Title: Os02g0161200 (Zinc finger CCCH domain-containing protein 13), Oryza sativa [Q6H7U2]

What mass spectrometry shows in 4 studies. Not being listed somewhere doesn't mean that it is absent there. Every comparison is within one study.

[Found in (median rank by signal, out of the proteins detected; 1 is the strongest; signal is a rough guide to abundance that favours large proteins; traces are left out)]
leaf	#2400 of 6800 (4 studies, 640 to 3700)
seed	#2500 of 6000 (1 study)

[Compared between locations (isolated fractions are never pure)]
seed vs leaf, in Oryza sativa: 1.5x higher (n=3)